## oppC Oligopeptide transport system permease protein OppC in Escherichia coli

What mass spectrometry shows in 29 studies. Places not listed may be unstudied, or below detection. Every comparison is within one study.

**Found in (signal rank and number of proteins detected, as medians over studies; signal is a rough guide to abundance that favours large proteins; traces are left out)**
- cultured cells (Escherichia coli with Escherichia phage hildybeyeler) | #920 of 2400 (1 study)
- biofilm | #1100 of 2100 (2 studies, 750 to 1500)
- cultured cells | #1200 of 2200 (19 studies, middle half 830 to 1400)
- cultured cells (Escherichia coli with Escherichia virus T7) | #1700 of 2700 (1 study)

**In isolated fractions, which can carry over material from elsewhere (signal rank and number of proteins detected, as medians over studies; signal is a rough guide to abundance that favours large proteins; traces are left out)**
- cultured cells, membrane vesicles, gradient fraction 4 | #160 of 2000 (1 study)
- cultured cells, membrane vesicles, gradient fraction 3 | #160 of 1600 (1 study)
- cultured cells, membrane vesicles, gradient fraction 5 | #180 of 2000 (1 study)
- cultured cells, membrane vesicles, gradient fraction 2 | #130 of 760 (1 study)
- cultured cells, membrane vesicles, gradient fraction 6 | #230 of 2000 (1 study)
- cultured cells, membranes | #270 of 2000 (1 study)
- cultured cells, protein aggregates | #310 of 2400 (1 study)
- cultured cells, membrane vesicles, gradient fraction 7 | #290 of 2000 (1 study)
- cultured cells, Tris/Triton X-100-soluble fraction | #200 of 820 (1 study)
- cultured cells, membrane vesicles, gradient fraction 11 | #340 of 1900 (1 study)
- cultured cells, membrane vesicles, gradient fraction 8 | #430 of 2000 (1 study)
- cultured cells, soluble high molecular weight fraction | #440 of 1800 (1 study)

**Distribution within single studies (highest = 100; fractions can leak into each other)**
- fractions of cultured cells: membrane vesicles, gradient fraction 4 100, membrane vesicles, gradient fraction 3 95, membrane vesicles, gradient fraction 5 80, membrane vesicles, gradient fraction 2 71, down to membrane vesicles 33
- fractions of cultured cells: Tris/Triton X-100-soluble fraction 100, Tris/SDS-soluble fraction 10

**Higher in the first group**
- Escherichia coli cells; pta mutant vs wild type: 2.3× (n=3)
- Escherichia coli K-12 cells; norvaline added vs no addition, editing-deficient IleRS with clpB deletion: 3.9× (n=4)
- Escherichia coli K-12 cells; valine added vs no addition, editing-deficient IleRS: 1.5× (n=4)
- Escherichia coli K-12 cells; norvaline added vs no addition, editing-deficient IleRS: 5.4× (n=4)
- Escherichia coli MG1655 cultures grown to mid-log phase; relA spoT double mutant vs wild type: 4.4× (n=3)
- Escherichia coli K-12 MG1655 cells grown in Gutnick minimal medium and nitrogen-starved for 24 h; hfq deletion vs wild type: 3.4× (n=3)

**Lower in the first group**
- uropathogenic Escherichia coli CFT073 cells grown in MOPS glucose minimal medium; fur deletion vs wild type, anaerobic growth: 3.6× (n=3)
- uropathogenic Escherichia coli CFT073 cells grown in MOPS glucose minimal medium; fur ryhB double deletion vs wild type, anaerobic growth: 1.5× (n=3)
- uropathogenic Escherichia coli CFT073 cells grown in MOPS glucose minimal medium; aerobic vs anaerobic growth, wild type: 1.9× (n=3)
- Escherichia coli K-12 MG1655 cells grown in MOPS glucose minimal medium; fur deletion vs wild type, anaerobic growth: 2.2× (n=3); this study has 2 more such comparisons
- Escherichia coli K-12 cells growing in LB; 90 min outgrowth vs stationary phase (0 min): quantified only in 0 min (n=2)
- Escherichia coli K-12 MG1655 cultures; lon E240K suppressor vs rnpA49 parent, both at 30 C: 1.3× (n=2)
- Escherichia coli K-12 MG1655 cultures; lon E240K suppressor vs rnpA49 parent, both at 40 C: 1.4× (n=2)
- Escherichia coli BW25113 cells grown in Mueller Hinton broth, exponential phase; tolC ybjP double deletion vs wild type, exponential phase: 1.6× (n=3)

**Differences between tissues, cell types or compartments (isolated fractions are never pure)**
- Escherichia coli K-12 MG1655 cells grown in LB to early stationary phase; Tris/Triton X-100-soluble fraction vs Tris-soluble fraction: quantified only in Triton-soluble (n=3)